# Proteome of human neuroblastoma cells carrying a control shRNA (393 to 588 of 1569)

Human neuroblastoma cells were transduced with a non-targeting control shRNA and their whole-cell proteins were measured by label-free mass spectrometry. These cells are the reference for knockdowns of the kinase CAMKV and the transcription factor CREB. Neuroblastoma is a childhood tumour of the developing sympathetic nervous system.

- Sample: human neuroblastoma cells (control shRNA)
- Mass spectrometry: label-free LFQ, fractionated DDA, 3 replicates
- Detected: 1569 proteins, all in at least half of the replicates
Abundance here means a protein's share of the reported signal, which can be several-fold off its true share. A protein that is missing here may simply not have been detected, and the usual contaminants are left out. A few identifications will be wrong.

| rank | gene | description | amount (%) | found in |
| --- | --- | --- | --- | --- |
| 393 | HP1BP3 | Heterochromatin protein 1-binding protein 3 | 0.038 | 3/3 |
| 394 | ANXA5 | Annexin A5 | 0.038 | 3/3 |
| 395 | RPL28 | Large ribosomal subunit protein eL28 | 0.038 | 3/3 |
| 396 | UBE2K | Ubiquitin-conjugating enzyme E2 K | 0.038 | 3/3 |
| 397 | LTA4H | Leukotriene A-4 hydrolase | 0.037 | 3/3 |
| 398 | SMARCA5 | SWI/SNF-related matrix-associated actin-dependent regulator of chromatin subfamily A member 5 | 0.037 | 3/3 |
| 399 | DEK | Protein DEK | 0.037 | 3/3 |
| 400 | EIF2S2 | Eukaryotic translation initiation factor 2 subunit 2 | 0.037 | 3/3 |
| 401 | PSMD1 | 26S proteasome non-ATPase regulatory subunit 1 | 0.037 | 3/3 |
| 402 | CPSF6 | Cleavage and polyadenylation specificity factor subunit 6 | 0.037 | 3/3 |
| 403 | PGAM5 | Serine/threonine-protein phosphatase PGAM5, mitochondrial | 0.037 | 3/3 |
| 404 | PSME3 | Proteasome activator complex subunit 3 | 0.037 | 3/3 |
| 405 | VIM | Vimentin | 0.037 | 3/3 |
| 406 | RCC1 | Regulator of chromosome condensation | 0.037 | 3/3 |
| 407 | SYNC | Syncoilin | 0.037 | 3/3 |
| 408 | MYH10 | Myosin-10 | 0.037 | 3/3 |
| 409 | NUMA1 | Nuclear mitotic apparatus protein 1 | 0.037 | 3/3 |
| 410 | MCM7 | DNA replication licensing factor MCM7 | 0.037 | 3/3 |
| 411 | GLS | Glutaminase kidney isoform, mitochondrial | 0.036 | 3/3 |
| 412 | UQCRC2 | Cytochrome b-c1 complex subunit 2, mitochondrial | 0.036 | 3/3 |
| 413 | NDUFB11 | NADH dehydrogenase [ubiquinone] 1 beta subcomplex subunit 11, mitochondrial | 0.036 | 3/3 |
| 414 | PABPN1 | Polyadenylate-binding protein 2 | 0.036 | 3/3 |
| 415 | HNRNPDL | Heterogeneous nuclear ribonucleoprotein D-like | 0.036 | 2/3 |
| 416 | CISD1 | CDGSH iron-sulfur domain-containing protein 1 | 0.036 | 3/3 |
| 417 | SRRM2 | Serine/arginine repetitive matrix protein 2 | 0.036 | 3/3 |
| 418 | CYB5B | Cytochrome b5 type B | 0.035 | 2/3 |
| 419 | NOLC1 | Nucleolar and coiled-body phosphoprotein 1 | 0.035 | 3/3 |
| 420 | TOMM34 | Mitochondrial import receptor subunit TOM34 | 0.035 | 3/3 |
| 421 | EIF3B | Eukaryotic translation initiation factor 3 subunit B | 0.035 | 3/3 |
| 422 | VDAC2 | Non-selective voltage-gated ion channel VDAC2 | 0.035 | 3/3 |
| 423 | RPL19 | Large ribosomal subunit protein eL19 | 0.035 | 2/3 |
| 424 | GDI1 | Rab GDP dissociation inhibitor alpha | 0.035 | 3/3 |
| 425 | CLIP1 | CAP-Gly domain-containing linker protein 1 | 0.034 | 3/3 |
| 426 | UBXN1 | UBX domain-containing protein 1 | 0.034 | 3/3 |
| 427 | MCM2 | DNA replication licensing factor MCM2 | 0.034 | 3/3 |
| 428 | KRR1 | KRR1 small subunit processome component homolog | 0.034 | 3/3 |
| 429 | CRABP1 | Cellular retinoic acid-binding protein 1 | 0.034 | 3/3 |
| 430 | ANXA6 | Annexin A6 | 0.034 | 3/3 |
| 431 | DLST | Dihydrolipoyllysine-residue succinyltransferase component of 2-oxoglutarate dehydrogenase complex, mitochondrial | 0.034 | 3/3 |
| 432 | UBAP2L | Ubiquitin-associated protein 2-like | 0.034 | 3/3 |
| 433 | AARS1 | Alanine--tRNA ligase, cytoplasmic | 0.034 | 3/3 |
| 434 | THRAP3 | Thyroid hormone receptor-associated protein 3 | 0.034 | 3/3 |
| 435 | PRUNE1 | Exopolyphosphatase PRUNE1 | 0.033 | 2/3 |
| 436 | PRPF3 | U4/U6 small nuclear ribonucleoprotein Prp3 | 0.033 | 3/3 |
| 437 | SEPTIN9 | Septin-9 | 0.033 | 3/3 |
| 438 | COX5A | Cytochrome c oxidase subunit 5A, mitochondrial | 0.033 | 3/3 |
| 439 | NDUFAF2 | NADH dehydrogenase [ubiquinone] 1 alpha subcomplex assembly factor 2 | 0.033 | 3/3 |
| 440 | BASP1 | Brain acid soluble protein 1 | 0.033 | 3/3 |
| 441 | SPTBN1 | Spectrin beta chain, non-erythrocytic 1 | 0.033 | 3/3 |
| 442 | HSD17B10 | 3-hydroxyacyl-CoA dehydrogenase type-2 | 0.032 | 3/3 |
| 443 | P4HB | Protein disulfide-isomerase | 0.032 | 3/3 |
| 444 | KDM1A | Lysine-specific histone demethylase 1A | 0.032 | 3/3 |
| 445 | RPS23 | Small ribosomal subunit protein uS12 | 0.032 | 3/3 |
| 446 | OLA1 | Obg-like ATPase 1 | 0.032 | 3/3 |
| 447 | NME2P1 | Putative nucleoside diphosphate kinase | 0.032 | 2/3 |
| 448 | DCTN2 | Dynactin subunit 2 | 0.032 | 3/3 |
| 449 | PHB2 | Prohibitin-2 | 0.032 | 3/3 |
| 450 | MTPN | Myotrophin | 0.032 | 3/3 |
| 451 | SON | Protein SON | 0.032 | 3/3 |
| 452 | VARS1 | Valine--tRNA ligase | 0.032 | 3/3 |
| 453 | STK4/STK3 | Serine/threonine-protein kinase 4 | 0.032 | 2/3 |
| 454 | DHX15 | ATP-dependent RNA helicase DHX15 | 0.032 | 3/3 |
| 455 | HYOU1 | Hypoxia up-regulated protein 1 | 0.032 | 3/3 |
| 456 | ATP2A2 | Sarcoplasmic/endoplasmic reticulum calcium ATPase 2 | 0.031 | 3/3 |
| 457 | PSAT1 | Phosphoserine aminotransferase | 0.031 | 3/3 |
| 458 | ATP5MG | ATP synthase F(0) complex subunit g, mitochondrial | 0.031 | 3/3 |
| 459 | SKP1 | S-phase kinase-associated protein 1 | 0.031 | 2/3 |
| 460 | RALY | RNA-binding protein Raly | 0.031 | 3/3 |
| 461 | PDS5A | Sister chromatid cohesion protein PDS5 homolog A | 0.031 | 3/3 |
| 462 | PYCR2 | Pyrroline-5-carboxylate reductase 2 | 0.031 | 3/3 |
| 463 | GSTO1 | Glutathione S-transferase omega-1 | 0.031 | 3/3 |
| 464 | SF3A1 | Splicing factor 3A subunit 1 | 0.031 | 3/3 |
| 465 | SYNE2 | Nesprin-2 | 0.031 | 3/3 |
| 466 | MRPL12 | Large ribosomal subunit protein bL12m | 0.031 | 3/3 |
| 467 | EIF6 | Eukaryotic translation initiation factor 6 | 0.031 | 3/3 |
| 468 | PDCD5 | Programmed cell death protein 5 | 0.031 | 3/3 |
| 469 | RUVBL2 | RuvB-like 2 | 0.031 | 3/3 |
| 470 | ENSA | Alpha-endosulfine | 0.031 | 3/3 |
| 471 | SNRNP40 | U5 small nuclear ribonucleoprotein 40 kDa protein | 0.031 | 3/3 |
| 472 | RBBP7 | Histone-binding protein RBBP7 | 0.031 | 2/3 |
| 473 | COPS3 | COP9 signalosome complex subunit 3 | 0.03 | 3/3 |
| 474 | UBQLN1 | Ubiquilin-1 | 0.03 | 3/3 |
| 475 | NUP93 | Nuclear pore complex protein Nup93 | 0.03 | 3/3 |
| 476 | TLN1 | Talin-1 | 0.03 | 3/3 |
| 477 | GART | Trifunctional purine biosynthetic protein adenosine-3 | 0.03 | 3/3 |
| 478 | PSMD11 | 26S proteasome non-ATPase regulatory subunit 11 | 0.03 | 3/3 |
| 479 | SEPTIN11 | Septin-11 | 0.03 | 3/3 |
| 480 | FH | Fumarate hydratase, mitochondrial | 0.03 | 3/3 |
| 481 | CHORDC1 | Cysteine and histidine-rich domain-containing protein 1 | 0.029 | 3/3 |
| 482 | SRP14 | Signal recognition particle 14 kDa protein | 0.029 | 3/3 |
| 483 | NES | Nestin | 0.029 | 3/3 |
| 484 | PSMB1 | Proteasome subunit beta type-1 | 0.029 | 3/3 |
| 485 | PSMB6 | Proteasome subunit beta type-6 | 0.029 | 3/3 |
| 486 | TMEM33 | Transmembrane protein 33 | 0.029 | 3/3 |
| 487 | SUPT16H | FACT complex subunit SPT16 | 0.029 | 3/3 |
| 488 | PSMC1 | 26S proteasome regulatory subunit 4 | 0.029 | 3/3 |
| 489 | IDH2 | Isocitrate dehydrogenase [NADP], mitochondrial | 0.029 | 3/3 |
| 490 | TUFM | Elongation factor Tu, mitochondrial | 0.029 | 3/3 |
| 491 | MCM3 | DNA replication licensing factor MCM3 | 0.029 | 3/3 |
| 492 | WDR12 | Ribosome biogenesis protein WDR12 | 0.029 | 3/3 |
| 493 | IMMT | MICOS complex subunit MIC60 | 0.029 | 3/3 |
| 494 | HM13 | Signal peptide peptidase | 0.029 | 3/3 |
| 495 | GARS1 | Glycine--tRNA ligase | 0.029 | 3/3 |
| 496 | BCAT1 | Branched-chain-amino-acid aminotransferase, cytosolic | 0.029 | 3/3 |
| 497 | DDX54 | ATP-dependent RNA helicase DDX54 | 0.029 | 3/3 |
| 498 | TPM3 | Tropomyosin alpha-3 chain | 0.028 | 3/3 |
| 499 | CHD4 | Chromodomain-helicase-DNA-binding protein 4 | 0.028 | 3/3 |
| 500 | CBS | Cystathionine beta-synthase | 0.028 | 3/3 |
| 501 | UBE2L3 | Ubiquitin-conjugating enzyme E2 L3 | 0.028 | 2/3 |
| 502 | ATP5PB | ATP synthase peripheral stalk subunit b, mitochondrial | 0.028 | 3/3 |
| 503 | AKR1A1 | Aldo-keto reductase family 1 member A1 | 0.028 | 2/3 |
| 504 | SPTAN1 | Spectrin alpha chain, non-erythrocytic 1 | 0.028 | 3/3 |
| 505 | EIF5B | Eukaryotic translation initiation factor 5B | 0.028 | 3/3 |
| 506 | YTHDF2 | YTH domain-containing family protein 2 | 0.028 | 3/3 |
| 507 | AKAP12 | A-kinase anchor protein 12 | 0.027 | 3/3 |
| 508 | EIF4H | Eukaryotic translation initiation factor 4H | 0.027 | 3/3 |
| 509 | MCM6 | DNA replication licensing factor MCM6 | 0.027 | 3/3 |
| 510 | ARPP19 | cAMP-regulated phosphoprotein 19 | 0.027 | 3/3 |
| 511 | XRN2 | 5'-3' exoribonuclease 2 | 0.027 | 3/3 |
| 512 | PPIF | Peptidyl-prolyl cis-trans isomerase F, mitochondrial | 0.027 | 2/3 |
| 513 | KTN1 | Kinectin | 0.027 | 3/3 |
| 514 | EDF1 | Endothelial differentiation-related factor 1 | 0.027 | 3/3 |
| 515 | COX4I1 | Cytochrome c oxidase subunit 4 isoform 1, mitochondrial | 0.027 | 3/3 |
| 516 | SF3B6 | Splicing factor 3B subunit 6 | 0.027 | 3/3 |
| 517 | SEPTIN6 | Septin-6 | 0.027 | 3/3 |
| 518 | LSM3 | U6 snRNA-associated Sm-like protein LSm3 | 0.027 | 3/3 |
| 519 | TFG | Protein TFG | 0.027 | 3/3 |
| 520 | BUB3 | Mitotic checkpoint protein BUB3 | 0.027 | 3/3 |
| 521 | ADAR | Double-stranded RNA-specific adenosine deaminase | 0.026 | 3/3 |
| 522 | API5 | Apoptosis inhibitor 5 | 0.026 | 3/3 |
| 523 | HNRNPH3 | Heterogeneous nuclear ribonucleoprotein H3 | 0.026 | 3/3 |
| 524 | H1-0 | Histone H1.0 | 0.026 | 3/3 |
| 525 | NAP1L1 | Nucleosome assembly protein 1-like 1 | 0.026 | 3/3 |
| 526 | SRM | Spermidine synthase | 0.026 | 3/3 |
| 527 | SNRPA1 | U2 small nuclear ribonucleoprotein A' | 0.026 | 3/3 |
| 528 | CCAR2 | Cell cycle and apoptosis regulator protein 2 | 0.026 | 3/3 |
| 529 | NAA15 | N-alpha-acetyltransferase 15, NatA auxiliary subunit | 0.026 | 3/3 |
| 530 | FABP6 | Gastrotropin | 0.026 | 3/3 |
| 531 | PSMC2 | 26S proteasome regulatory subunit 7 | 0.026 | 3/3 |
| 532 | RPL35A | Large ribosomal subunit protein eL33 | 0.026 | 3/3 |
| 533 | HDGFL3 | Hepatoma-derived growth factor-related protein 3 | 0.026 | 3/3 |
| 534 | FAM98B | Protein FAM98B | 0.025 | 3/3 |
| 535 | PHOX2A | Paired mesoderm homeobox protein 2A | 0.025 | 3/3 |
| 536 | DDAH1 | N(G),N(G)-dimethylarginine dimethylaminohydrolase 1 | 0.025 | 3/3 |
| 537 | ALYREF | THO complex subunit 4 | 0.025 | 3/3 |
| 538 | PSMC3 | 26S proteasome regulatory subunit 6A | 0.025 | 3/3 |
| 539 | RPL9 | Large ribosomal subunit protein uL6 | 0.025 | 2/3 |
| 540 | ACP1 | Low molecular weight phosphotyrosine protein phosphatase | 0.025 | 3/3 |
| 541 | PRDX4 | Peroxiredoxin-4 | 0.025 | 3/3 |
| 542 | DDX18 | ATP-dependent RNA helicase DDX18 | 0.025 | 3/3 |
| 543 | PNP | Purine nucleoside phosphorylase | 0.025 | 3/3 |
| 544 | DDX1 | ATP-dependent RNA helicase DDX1 | 0.025 | 3/3 |
| 545 | AGFG1 | Arf-GAP domain and FG repeat-containing protein 1 | 0.025 | 3/3 |
| 546 | SF3B1 | Splicing factor 3B subunit 1 | 0.025 | 3/3 |
| 547 | EIF2S1 | Eukaryotic translation initiation factor 2 subunit 1 | 0.025 | 3/3 |
| 548 | LONP1 | Lon protease homolog, mitochondrial | 0.025 | 3/3 |
| 549 | FIS1 | Mitochondrial fission 1 protein | 0.025 | 3/3 |
| 550 | DUT | Deoxyuridine 5'-triphosphate nucleotidohydrolase, mitochondrial | 0.025 | 3/3 |
| 551 | RRP1B | Ribosomal RNA processing protein 1 homolog B | 0.024 | 3/3 |
| 552 | EPB41 | Protein 4.1 | 0.024 | 3/3 |
| 553 | HSPB1 | Heat shock protein beta-1 | 0.024 | 3/3 |
| 554 | PSMB4 | Proteasome subunit beta type-4 | 0.024 | 3/3 |
| 555 | PNN | Pinin | 0.024 | 3/3 |
| 556 | CARHSP1 | Calcium-regulated heat-stable protein 1 | 0.024 | 3/3 |
| 557 | CKMT1A | Creatine kinase U-type, mitochondrial | 0.024 | 3/3 |
| 558 | ETFA | Electron transfer flavoprotein subunit alpha, mitochondrial | 0.024 | 3/3 |
| 559 | GDAP1L1 | Ganglioside-induced differentiation-associated protein 1-like 1 | 0.024 | 3/3 |
| 560 | FBL | rRNA 2'-O-methyltransferase fibrillarin | 0.024 | 3/3 |
| 561 | NMT1 | Glycylpeptide N-tetradecanoyltransferase 1 | 0.024 | 3/3 |
| 562 | GOT1 | Aspartate aminotransferase, cytoplasmic | 0.024 | 3/3 |
| 563 | BRIX1 | Ribosome biogenesis protein BRX1 homolog | 0.024 | 3/3 |
| 564 | CENPV | Centromere protein V | 0.024 | 3/3 |
| 565 | HADHA | Trifunctional enzyme subunit alpha, mitochondrial | 0.024 | 3/3 |
| 566 | PSMD2 | 26S proteasome non-ATPase regulatory subunit 2 | 0.024 | 3/3 |
| 567 | IGF2BP3 | Insulin-like growth factor 2 mRNA-binding protein 3 | 0.024 | 3/3 |
| 568 | LSM2 | U6 snRNA-associated Sm-like protein LSm2 | 0.024 | 3/3 |
| 569 | RFC2 | Replication factor C subunit 2 | 0.024 | 3/3 |
| 570 | ADSS2 | Adenylosuccinate synthetase isozyme 2 | 0.023 | 3/3 |
| 571 | CLPX | ATP-dependent clpX-like chaperone, mitochondrial | 0.023 | 3/3 |
| 572 | FSCN1 | Fascin | 0.023 | 3/3 |
| 573 | RPL27 | Large ribosomal subunit protein eL27 | 0.023 | 3/3 |
| 574 | INA | Alpha-internexin | 0.023 | 3/3 |
| 575 | CDK6 | Cyclin-dependent kinase 6 | 0.023 | 3/3 |
| 576 | RAD23A | UV excision repair protein RAD23 homolog A | 0.023 | 3/3 |
| 577 | OTUB1 | Ubiquitin thioesterase OTUB1 | 0.023 | 3/3 |
| 578 | PUF60 | Poly(U)-binding-splicing factor PUF60 | 0.023 | 3/3 |
| 579 | IPO7 | Importin-7 | 0.023 | 3/3 |
| 580 | DENR | Density-regulated protein | 0.023 | 2/3 |
| 581 | LUC7L3 | Luc7-like protein 3 | 0.023 | 3/3 |
| 582 | FEN1 | Flap endonuclease 1 | 0.023 | 3/3 |
| 583 | EIF4G1 | Eukaryotic translation initiation factor 4 gamma 1 | 0.023 | 3/3 |
| 584 | CAPRIN1 | Caprin-1 | 0.023 | 3/3 |
| 585 | COPB1 | Coatomer subunit beta | 0.023 | 3/3 |
| 586 | ASNS | Asparagine synthetase [glutamine-hydrolyzing] | 0.023 | 2/3 |
| 587 | RBMX/RBMXL1 | RNA-binding motif protein, X chromosome | 0.022 | 3/3 |
| 588 | ALDH18A1 | Delta-1-pyrroline-5-carboxylate synthase | 0.022 | 3/3 |